**Proteins in laser-microdissected amyloid deposits from human endomyocardial biopsies [1-221 of 442]**

Endomyocardial biopsies from patients with a clinical diagnosis of cardiac amyloidosis were stained with Congo red. The fluorescent amyloid-rich areas were cut out by laser-capture microdissection and analysed by label-free mass spectrometry. These patients had inconclusive immunohistochemistry or an atypical presentation. Amyloid typing relies on finding the precursor protein in the deposits, such as transthyretin in ATTR disease or immunoglobulin light chains in AL disease, alongside proteins that accompany all amyloid fibrils.

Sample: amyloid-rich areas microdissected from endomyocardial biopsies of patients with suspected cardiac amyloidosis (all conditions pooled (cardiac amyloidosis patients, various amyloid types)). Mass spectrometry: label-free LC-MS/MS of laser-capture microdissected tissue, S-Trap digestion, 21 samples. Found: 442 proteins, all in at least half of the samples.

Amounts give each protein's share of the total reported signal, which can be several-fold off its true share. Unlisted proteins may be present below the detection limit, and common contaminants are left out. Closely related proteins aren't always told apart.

symbol	abundance (%)	detected in
TTR	11	21/21
APCS	8.9	21/21
MYH7	7.6	21/21
MYL3	5.7	21/21
DES	3.1	21/21
ACTC1	2	16/21
TPM1	1.7	21/21
ATP5F1B	1.6	21/21
MYL2	1.5	21/21
ATP5F1A	1.5	21/21
VTN	1.5	21/21
APOA4	1.4	21/21
ACTN2	1.3	21/21
SLC25A4	1.2	20/21
HBB	1.2	21/21
ACTA1	1.2	21/21
APOE	1.2	21/21
MB	1.1	21/21
MYBPC3	0.99	21/21
CLU	0.96	21/21
ALB	0.95	21/21
CKMT2	0.87	21/21
TNNI3	0.81	21/21
CKM	0.76	21/21
GAPDH	0.75	21/21
TNNT2	0.72	20/21
HBA1	0.7	21/21
COL6A3	0.6	21/21
HSPB1	0.57	21/21
LDB3	0.54	21/21
ACTB	0.52	21/21
COL6A1	0.51	21/21
GOT2	0.51	21/21
ACO2	0.51	21/21
P0DOX5	0.5	21/21
MDH2	0.5	21/21
C3	0.48	19/21
RPS27A	0.45	21/21
MT-CO2	0.44	20/21
CRYAB	0.44	21/21
FABP3	0.4	21/21
CS	0.39	20/21
ATP5PO	0.38	20/21
TTN	0.38	21/21
IDH2	0.35	21/21
SLC25A3	0.35	21/21
COL6A2	0.34	21/21
FLNC	0.33	21/21
ALDOA	0.33	21/21
MDH1	0.32	21/21
FHL1	0.32	19/21
TNNC1	0.32	20/21
MYOZ2	0.31	21/21
MYL4	0.3	19/21
SORBS2	0.29	21/21
CSRP3	0.28	21/21
C9	0.27	19/21
DECR1	0.27	20/21
UQCRC2	0.26	20/21
VDAC2	0.26	21/21
CYCS	0.25	21/21
ATP5F1C	0.25	21/21
VIM	0.25	21/21
MYH6	0.25	19/21
H2BC12	0.25	18/21
UQCRC1	0.24	20/21
COL1A1	0.24	21/21
ACTN1	0.24	20/21
ACAT1	0.24	21/21
LDHB	0.23	21/21
DLD	0.22	21/21
TPM3	0.22	16/21
PKM	0.22	21/21
MYOM1	0.22	21/21
H4C1	0.22	20/21
MYOM2	0.21	21/21
COX4I1	0.21	17/21
COL1A2	0.2	21/21
ACADVL	0.2	21/21
VDAC1	0.19	21/21
HSPA8	0.18	21/21
DSP	0.18	21/21
GSN	0.18	21/21
SERPINE2	0.17	16/21
COX6C	0.17	19/21
HADHA	0.17	20/21
CASQ2	0.17	20/21
NNT	0.17	21/21
FGG	0.17	20/21
ATP2A2	0.17	20/21
LYZ	0.16	18/21
HSPA1B	0.16	21/21
TIMP3	0.16	19/21
HADHB	0.16	21/21
HSPG2	0.16	21/21
NDUFS1	0.16	20/21
CTSD	0.16	21/21
MYH1	0.16	18/21
HADH	0.16	19/21
ATP5MF	0.15	16/21
IGKC	0.15	17/21
TGM2	0.15	20/21
MGST3	0.14	20/21
AMBP	0.14	20/21
PGK1	0.14	21/21
FH	0.14	21/21
JUP	0.14	21/21
ETFB	0.13	21/21
EEF1A2	0.13	19/21
VCL	0.13	21/21
SRPX	0.13	16/21
FBLN1	0.13	13/21
H2AC4	0.13	13/21
ENSEMBL:ENSBTAP00000016242	0.13	19/21
COL4A2	0.13	20/21
FHL2	0.13	17/21
ACADM	0.13	21/21
PRDX3	0.13	19/21
TUBB4B	0.13	20/21
ECH1	0.12	20/21
COL3A1	0.12	16/21
DCN	0.12	17/21
SOD2	0.12	17/21
CRIP2	0.12	20/21
ENO1	0.12	21/21
ETFA	0.12	18/21
ANXA2	0.11	21/21
H3C1	0.11	16/21
ACAA2	0.11	20/21
DLST	0.11	19/21
ALDOC	0.11	20/21
PDHB	0.11	21/21
PDLIM5	0.11	21/21
FGA	0.11	20/21
VDAC3	0.11	19/21
AK1	0.11	20/21
HSPA9	0.11	21/21
NIPSNAP2	0.1	19/21
TUFM	0.1	19/21
SERPINA1	0.1	19/21
FGB	0.1	20/21
LMNA	0.099	21/21
NEBL	0.099	20/21
FBN1	0.099	21/21
CAVIN1	0.099	19/21
NDUFA4	0.099	18/21
SLC25A11	0.098	19/21
S100A9	0.095	18/21
PEBP1	0.095	20/21
GOT1	0.094	19/21
CILP	0.094	18/21
ATP5PD	0.093	19/21
PRDX2	0.092	20/21
POSTN	0.089	19/21
ALDH2	0.087	21/21
ATP5PB	0.085	18/21
F9	0.085	18/21
TPI1	0.084	21/21
HSPD1	0.083	20/21
PCOLCE2	0.083	15/21
HSPA5	0.083	21/21
SYNPO2L	0.083	20/21
COX5A	0.08	19/21
AIFM1	0.079	19/21
PKP2	0.079	20/21
LAMA5	0.077	19/21
PDLIM1	0.076	21/21
SDHA	0.075	17/21
PYGB	0.075	17/21
LAMC1	0.075	20/21
COX7A1	0.075	15/21
ATP5MG	0.075	17/21
CYB5R3	0.074	19/21
OGDH	0.074	18/21
PDHA1	0.071	16/21
MYOM3	0.071	21/21
PRDX1	0.07	20/21
SDHB	0.07	16/21
CYC1	0.069	16/21
COL4A1	0.069	20/21
ECHS1	0.069	17/21
HK1	0.069	19/21
H1-3	0.068	18/21
PPIA	0.068	18/21
PHB2	0.068	16/21
OXCT1	0.067	16/21
NDUFA10	0.066	17/21
NDUFV2	0.065	19/21
NDUFA6	0.065	17/21
ATP5ME	0.063	16/21
CKB	0.063	18/21
ANXA6	0.063	19/21
COX5B	0.063	16/21
UQCRFS1	0.062	13/21
NDUFS3	0.062	15/21
SLC25A12	0.061	19/21
FN1	0.061	19/21
NDUFA13	0.061	16/21
SRL	0.06	17/21
IGHA1	0.06	20/21
TUBA4A	0.059	17/21
DLAT	0.058	16/21
BGN	0.058	19/21
IMMT	0.057	18/21
CFHR1	0.057	14/21
GPI	0.057	19/21
CHCHD3	0.056	20/21
ENO3	0.056	16/21
TUBB	0.056	17/21
GATD3B	0.056	13/21
LAMB2	0.055	19/21
UQCRB	0.054	15/21
AHNAK	0.054	21/21
PHB1	0.052	19/21
PRELP	0.052	18/21
THBS4	0.052	17/21
NDUFV1	0.051	18/21
PLEC	0.05	21/21
HSP90AB1	0.049	19/21
NID1	0.048	19/21
MAOB	0.048	17/21

Transthyretin and serum amyloid P component lead the list, followed among others by vitronectin, apolipoproteins A-IV and E, and clusterin, which make up the recognised amyloid signature that co-deposits with fibrils of any type. Because patients with different amyloid types are combined here, the prominence of transthyretin partly reflects how many cases were ATTR. Sarcomeric, mitochondrial and blood proteins such as myosin-7, ATP synthase subunits, hemoglobin and albumin come from cardiomyocytes and blood caught within the microdissected areas. Values are each protein's share of the summed intensity, not absolute amounts.